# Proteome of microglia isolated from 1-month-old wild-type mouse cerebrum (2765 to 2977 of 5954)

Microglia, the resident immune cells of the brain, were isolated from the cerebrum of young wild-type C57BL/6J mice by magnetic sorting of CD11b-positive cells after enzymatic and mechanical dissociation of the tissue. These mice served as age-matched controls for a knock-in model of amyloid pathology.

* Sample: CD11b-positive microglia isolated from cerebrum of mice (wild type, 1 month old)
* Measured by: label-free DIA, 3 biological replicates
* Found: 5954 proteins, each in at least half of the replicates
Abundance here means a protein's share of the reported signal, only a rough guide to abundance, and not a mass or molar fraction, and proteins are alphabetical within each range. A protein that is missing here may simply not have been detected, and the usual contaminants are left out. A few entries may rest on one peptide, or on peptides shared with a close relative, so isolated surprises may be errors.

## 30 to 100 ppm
Gene,Accession,Protein name
Abca1,P41233,Phospholipid-transporting ATPase ABCA1
Abr,Q5SSL4,Active breakpoint cluster region-related protein
Acot2,Q9QYR9,"Acyl-coenzyme A thioesterase 2, mitochondrial"
Adam15,O88839,Disintegrin and metalloproteinase domain-containing protein 15
Adgrg1,Q8K209,Adhesion G-protein coupled receptor G1
Adss1,P28650,Adenylosuccinate synthetase isozyme 1
Ahcyl2,Q68FL4,Putative adenosylhomocysteinase 3
Aimp1,P31230,Aminoacyl tRNA synthase complex-interacting multifunctional protein 1
Akap13,E9Q394,A-kinase anchor protein 13
Ano10,Q8BH79,Anoctamin-10
Ap1s1,P61967,AP-1 complex subunit sigma-1A
Arfgap1,Q9EPJ9,ADP-ribosylation factor GTPase-activating protein 1
Arfgef1,G3X9K3,Brefeldin A-inhibited guanine nucleotide-exchange protein 1
Arhgap31,A6X8Z5,Rho GTPase-activating protein 31
Aspscr1,Q8VBT9,Tether containing UBX domain for GLUT4
Atl3,Q91YH5,Atlastin-3
Atp6v0a2,P15920,V-type proton ATPase 116 kDa subunit a 2
Bnip1,Q6QD59,Vesicle transport protein SEC20
Borcs5,Q9D920,BLOC-1-related complex subunit 5
Bsg,P18572,Basigin
Camk2b,P28652,Calcium/calmodulin-dependent protein kinase type II subunit beta
Capn2,O08529,Calpain-2 catalytic subunit
Carm1,Q9WVG6,Histone-arginine methyltransferase CARM1
Ccdc134,Q8C7V8,Coiled-coil domain-containing protein 134
Chmp6,P0C0A3,Charged multivesicular body protein 6
Clcc1,Q99LI2,Chloride channel CLIC-like protein 1
Cmpk2,Q3U5Q7,"UMP-CMP kinase 2, mitochondrial"
Cnih4,Q9CX13,Protein cornichon homolog 4
Cpox,P36552,"Oxygen-dependent coproporphyrinogen-III oxidase, mitochondrial"
Cpped1,Q8BFS6,Serine/threonine-protein phosphatase CPPED1
Ctso,Q8BM88,Cathepsin O
Cyp20a1,Q8BKE6,Cytochrome P450 20A1
Dalrd3,Q6PJN8,DALR anticodon-binding domain-containing protein 3
Dkc1,Q9ESX5,H/ACA ribonucleoprotein complex subunit DKC1
Dnaja3,Q99M87,"DnaJ homolog subfamily A member 3, mitochondrial"
Dnajc24,Q91ZF0,DnaJ homolog subfamily C member 24
Dnajc5,P60904,DnaJ homolog subfamily C member 5
Dpf2,Q61103,Zinc finger protein ubi-d4
Dtd2,Q8BHA3,D-aminoacyl-tRNA deacylase 2
Dync2h1,Q45VK7,Cytoplasmic dynein 2 heavy chain 1
Eef2k,O08796,Eukaryotic elongation factor 2 kinase
Ehd2,Q8BH64,EH domain-containing protein 2
Eif2b4,Q61749,Translation initiation factor eIF2B subunit delta
Eif4g3,Q80XI3,Eukaryotic translation initiation factor 4 gamma 3
Elp2,Q91WG4,Elongator complex protein 2
Epb41,P48193,Protein 4.1
Exosc4,Q921I9,Exosome complex component RRP41
Exosc7,Q9D0M0,Exosome complex exonuclease RRP42
Exosc9,Q9JHI7,Exosome complex component RRP45
Far1,Q922J9,Fatty acyl-CoA reductase 1
Fchsd2,Q3USJ8,F-BAR and double SH3 domains protein 2
Fcsk,Q7TMC8,L-fucose kinase
Fdxr,Q61578,"NADPH:adrenodoxin oxidoreductase, mitochondrial"
Fen1,P39749,Flap endonuclease 1
Fip1l1,Q9D824,Pre-mRNA 3'-end-processing factor FIP1
Frmd8,Q3UFK8,FERM domain-containing protein 8
Fundc2,Q9D6K8,FUN14 domain-containing protein 2
G6pc3,Q6NSQ9,Glucose-6-phosphatase 3
Gab1,Q9QYY0,GRB2-associated-binding protein 1
Gab2,Q9Z1S8,GRB2-associated-binding protein 2
Gabarapl2,P60521,Gamma-aminobutyric acid receptor-associated protein-like 2
Galnt2,Q6PB93,Polypeptide N-acetylgalactosaminyltransferase 2
Gamt,O35969,Guanidinoacetate N-methyltransferase
Ganc,Q8BVW0,Neutral alpha-glucosidase C
Gclm,O09172,Glutamate--cysteine ligase regulatory subunit
Gda,Q9R111,Guanine deaminase
Grap,Q9CX99,GRB2-related adapter protein
Gripap1,Q8VD04,GRIP1-associated protein 1
Gsn,P13020,Gelsolin
Gstz1,Q9WVL0,Maleylacetoacetate isomerase
Gvin1,Q80SU7,Interferon-induced very large GTPase 1
H1-0,P10922,Histone H1.0
Heatr5b,Q8C547,HEAT repeat-containing protein 5B
Helz2,E9QAM5,3'-5' exoribonuclease HELZ2
Hpf1,Q8CFE2,Histone PARylation factor 1
Hspa14,Q99M31,Heat shock 70 kDa protein 14
Hspa4l,P48722,Heat shock 70 kDa protein 4L
Ik,Q9Z1M8,Protein Red
Ikzf1,Q03267,DNA-binding protein Ikaros
Ilkap,Q8R0F6,Integrin-linked kinase-associated serine/threonine phosphatase 2C
Ipo11,Q8K2V6,Importin-11
Iqsec1,Q8R0S2,IQ motif and SEC7 domain-containing protein 1
Irf8,P23611,Interferon regulatory factor 8
Irgm1,Q60766,Immunity-related GTPase family M protein 1
Kif2a,P28740,Kinesin-like protein KIF2A
Klc2,O88448,Kinesin light chain 2
Lacc1,Q8BZT9,Purine nucleoside phosphorylase LACC1
Lcn2,P11672,Neutrophil gelatinase-associated lipocalin
Lemd3,Q9WU40,Inner nuclear membrane protein Man1
Lhpp,Q9D7I5,Phospholysine phosphohistidine inorganic pyrophosphate phosphatase
Lman2l,P59481,VIP36-like protein
Lmna,P48678,Prelamin-A/C
Lnpk,Q7TQ95,Endoplasmic reticulum junction formation protein lunapark
Lsm12,Q9D0R8,Protein LSM12
Lyz2,P08905,Lysozyme C-2
Maob,Q8BW75,Amine oxidase [flavin-containing] B
Map1b,P14873,Microtubule-associated protein 1B
Map4k4,P97820,Mitogen-activated protein kinase kinase kinase kinase 4
Mapk9,Q9WTU6,Mitogen-activated protein kinase 9
Mapkapk2,P49138,MAP kinase-activated protein kinase 2
Marchf5,Q3KNM2,E3 ubiquitin-protein ligase MARCHF5
Mark2,Q05512,Serine/threonine-protein kinase MARK2
Mark3,Q03141,MAP/microtubule affinity-regulating kinase 3
Mcm3,P25206,DNA replication licensing factor MCM3
Mcu,Q3UMR5,"Calcium uniporter protein, mitochondrial"
Mff,Q6PCP5,Mitochondrial fission factor
Mfge8,P21956,Lactadherin
Mfn2,Q80U63,Mitofusin-2
Mix23,Q8R3Q6,Protein MIX23
Mmgt1,Q8K273,ER membrane protein complex subunit 5
Mospd2,Q9CWP6,Motile sperm domain-containing protein 2
Mpp3,O88910,MAGUK p55 subfamily member 3
Mri1,Q9CQT1,Methylthioribose-1-phosphate isomerase
Mrpl35,Q9CQL6,Large ribosomal subunit protein bL35m
Mrpl37,Q921S7,Large ribosomal subunit protein mL37
Mthfd1l,Q3V3R1,"Monofunctional C1-tetrahydrofolate synthase, mitochondrial"
Mtmr9,Q9Z2D0,Myotubularin-related protein 9
Nagpa,Q8BJ48,N-acetylglucosamine-1-phosphodiester alpha-N-acetylglucosaminidase
Ncdn,Q9Z0E0,Neurochondrin
Nceh1,Q8BLF1,Neutral cholesterol ester hydrolase 1
Ndufa6,Q9CQZ5,NADH dehydrogenase [ubiquinone] 1 alpha subcomplex subunit 6
Necap1,Q9CR95,Adaptin ear-binding coat-associated protein 1
Nfatc1,O88942,"Nuclear factor of activated T-cells, cytoplasmic 1"
Nudt2,P56380,Bis(5'-nucleosyl)-tetraphosphatase [asymmetrical]
Nudt3,Q9JI46,Diphosphoinositol polyphosphate phosphohydrolase 1
Nup107,Q8BH74,Nuclear pore complex protein Nup107
Nup133,Q8R0G9,Nuclear pore complex protein Nup133
Nxf1,Q99JX7,Nuclear RNA export factor 1
Osbpl8,B9EJ86,Oxysterol-binding protein-related protein 8
Oxsm,Q9D404,"3-oxoacyl-[acyl-carrier-protein] synthase, mitochondrial"
Pcyox1l,Q8C7K6,Prenylcysteine oxidase 1-like
Pdk3,Q922H2,"[Pyruvate dehydrogenase (acetyl-transferring)] kinase isozyme 3, mitochondrial"
Pgm2l1,Q8CAA7,"Glucose 1,6-bisphosphate synthase"
Phka2,Q8BWJ3,"Phosphorylase b kinase regulatory subunit alpha, liver isoform"
Pigk,Q9CXY9,GPI-anchor transamidase
Pigt,Q8BXQ2,GPI-anchor transamidase component PIGT
Pik3cd,O35904,"Phosphatidylinositol 4,5-bisphosphate 3-kinase catalytic subunit delta isoform"
Pik3r4,Q8VD65,Phosphoinositide 3-kinase regulatory subunit 4
Pip4k2c,Q91XU3,Phosphatidylinositol 5-phosphate 4-kinase type-2 gamma
Pkig,O70139,cAMP-dependent protein kinase inhibitor gamma
Pllp,Q9DCU2,Plasmolipin
Plrg1,Q922V4,Pleiotropic regulator 1
Pofut1,Q91ZW2,GDP-fucose protein O-fucosyltransferase 1
Ppox,P51175,Protoporphyrinogen oxidase
Praf2,Q9JIG8,PRA1 family protein 2
Prkra,Q9WTX2,Interferon-inducible double-stranded RNA-dependent protein kinase activator A
Prp4k,Q61136,Serine/threonine-protein kinase PRP4 homolog
Prrc1,Q3UPH1,Protein PRRC1
Psph,Q99LS3,Phosphoserine phosphatase
Pten,O08586,"Phosphatidylinositol 3,4,5-trisphosphate 3-phosphatase and dual-specificity protein phosphatase PTEN"
Q9CYI0,Q9CYI0,Protein Njmu-R1
Rabep1,O35551,Rab GTPase-binding effector protein 1
Rbm17,Q8JZX4,Splicing factor 45
Rexo2,Q9D8S4,"Oligoribonuclease, mitochondrial"
Rnf40,Q3U319,E3 ubiquitin-protein ligase BRE1B
Rnf7,Q9WTZ1,RING-box protein 2
Rpia,P47968,Ribose-5-phosphate isomerase
Rps6kc1,Q8BLK9,Ribosomal protein S6 kinase delta-1
RtcA,Q9D7H3,RNA 3'-terminal phosphate cyclase
Rwdd1,Q9CQK7,RWD domain-containing protein 1
Saraf,Q8R3Q0,Store-operated calcium entry-associated regulatory factor
Scamp3,O35609,Secretory carrier-associated membrane protein 3
Sec14l2,Q99J08,SEC14-like protein 2
Sec63,Q8VHE0,Translocation protein SEC63 homolog
Septin10,Q8C650,Septin-10
Sf3a2,Q62203,Splicing factor 3A subunit 2
Sh2b2,Q9JID9,SH2B adapter protein 2
Slc16a1,P53986,Monocarboxylate transporter 1
Smad1,P70340,Mothers against decapentaplegic homolog 1
Smad3,Q8BUN5,Mothers against decapentaplegic homolog 3
Smarca2,Q6DIC0,SWI/SNF-related matrix-associated actin-dependent regulator of chromatin subfamily A member 2
Snap29,Q9ERB0,Synaptosomal-associated protein 29
Snrk,Q8VDU5,SNF-related serine/threonine-protein kinase
Sorcs2,Q9EPR5,VPS10 domain-containing receptor SorCS2
Sowahc,Q8C0J6,Ankyrin repeat domain-containing protein SOWAHC
Spns1,Q8R0G7,Protein spinster homolog 1
Sqstm1,Q64337,Sequestosome-1
Ssbp1,Q9CYR0,"Single-stranded DNA-binding protein, mitochondrial"
Stam2,O88811,Signal transducing adapter molecule 2
Stk38,Q91VJ4,Serine/threonine-protein kinase 38
Sv2c,Q69ZS6,Synaptic vesicle glycoprotein 2C
Syngr3,Q8R191,Synaptogyrin-3
Taok3,Q8BYC6,Serine/threonine-protein kinase TAO3
Tap1,P21958,Antigen peptide transporter 1
Tapbpl,Q8VD31,Tapasin-related protein
Tcof1,O08784,Treacle protein
Tecpr1,Q80VP0,Tectonin beta-propeller repeat-containing protein 1
Tfe3,Q64092,Transcription factor E3
Tgfb1,P04202,Transforming growth factor beta-1 proprotein
Them4,Q3UUI3,Acyl-coenzyme A thioesterase THEM4
Thoc7,Q7TMY4,THO complex subunit 7 homolog
Timm8a1,Q9WVA2,Mitochondrial import inner membrane translocase subunit Tim8 A
Tmem104,Q3TB48,Transmembrane protein 104
Tnfrsf1b,P25119,Tumor necrosis factor receptor superfamily member 1B
Tram1,Q91V04,Translocating chain-associated membrane protein 1
Trim12a,Q99PQ1,Tripartite motif-containing protein 12A
Trip12,G5E870,E3 ubiquitin-protein ligase TRIP12
Tspan2,Q922J6,Tetraspanin-2
Ubac2,Q8R1K1,Ubiquitin-associated domain-containing protein 2
Unc119b,Q8C4B4,Protein unc-119 homolog B
Usp47,Q8BY87,Ubiquitin carboxyl-terminal hydrolase 47
Vamp5,Q9Z2P8,Vesicle-associated membrane protein 5
Vma22,Q8VE99,Vacuolar ATPase assembly protein VMA22
Vps33b,P59016,Vacuolar protein sorting-associated protein 33B
Vps50,Q8CI71,Syndetin
Vps8,Q0P5W1,Vacuolar protein sorting-associated protein 8 homolog
Znf638,Q61464,Zinc finger protein 638

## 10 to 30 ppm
Symbol,Accession,Name
Bcl2l1,Q64373,Bcl-2-like protein 1
Prrc2a,Q7TSC1,Protein PRRC2A
Slc27a4,Q91VE0,Long-chain fatty acid transport protein 4
Tkfc,Q8VC30,Triokinase/FMN cyclase
Tmem14c,Q9CQN6,Transmembrane protein 14C
Wdr13,Q91V09,WD repeat-containing protein 13